Macaca fascicularis brain cDNA clone: QtrA-16272, similar to human centrin, EF-hand protein, 2 (CETN2), mRNA, RefSeq: NM_004344.1 (I7GAW8), Macaca fascicularis

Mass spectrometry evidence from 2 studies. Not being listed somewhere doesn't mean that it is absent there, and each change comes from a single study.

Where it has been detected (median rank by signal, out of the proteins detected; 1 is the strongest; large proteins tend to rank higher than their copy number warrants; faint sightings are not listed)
cerebral cortex: #2100 of 5300 (1 study)
liver: #2100 of 4300 (1 study)
spinal cord: #3100 of 5200 (1 study)